== LOC100536119, NAD-dependent protein deacylase sirtuin-5, mitochondrial, Danio rerio [A0A8M9PM25] ==

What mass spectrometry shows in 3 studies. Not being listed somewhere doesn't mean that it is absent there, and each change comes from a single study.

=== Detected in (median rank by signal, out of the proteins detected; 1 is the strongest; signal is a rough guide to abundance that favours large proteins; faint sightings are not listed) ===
* sperm: no. 1400 of 4700 (1 study)
* liver: no. 1600 of 5200 (1 study)
* embryo: no. 2400 of 7700 (1 study)